== pqn-83 – CX domain-containing protein, Caenorhabditis elegans ==

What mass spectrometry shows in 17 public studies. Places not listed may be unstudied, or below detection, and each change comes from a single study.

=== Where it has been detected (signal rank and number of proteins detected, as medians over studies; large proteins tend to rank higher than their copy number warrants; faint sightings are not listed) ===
whole organism [rank 1300 of 4000 (4 studies, 980 to 1900)]
adult worm [rank 1100 of 1900 (1 study)]
young adult [rank 1800 of 4900 (1 study)]
whole body [rank 2000 of 5100 (4 studies, 1200 to 2100)]
whole animal [rank 2100 of 4700 (4 studies, 1400 to 3500)]
gonad [rank 1700 of 2700 (1 study)]
dauer larva [rank 2100 of 3100 (1 study)]
larva [rank 2300 of 3300 (1 study)]

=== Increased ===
adult day 10 vs adult day 1 [single whole adult Caenorhabditis elegans worms]: 2.1× (n=10)
adult day 5 vs adult day 1 [single whole adult Caenorhabditis elegans worms]: 1.6× (n=11)
day 15 vs day 1 of adulthood, wild type [whole adult C. elegans worms]: 1.6× (n=4)

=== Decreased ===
added Sip1 vs no added chaperone [insoluble fraction of lysate from non-synchronized hsp-17 deletion Caenorhabditis elegans heated at 37 °C]: 2.4× (n=4)